== Uncharacterized protein (UBL7), Gallus gallus [E1BX57] ==

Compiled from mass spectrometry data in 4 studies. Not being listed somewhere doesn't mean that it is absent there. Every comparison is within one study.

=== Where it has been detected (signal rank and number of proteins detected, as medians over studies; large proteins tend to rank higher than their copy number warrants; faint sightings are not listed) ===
- bursa of Fabricius (Gallus gallus with Reticuloendotheliosis virus) | no. 2900 of 5600 (1 study)
- DT40 cells | no. 3200 of 6100 (1 study)
- midbrain | no. 3300 of 5800 (1 study)
- brain | no. 4000 of 6300 (1 study)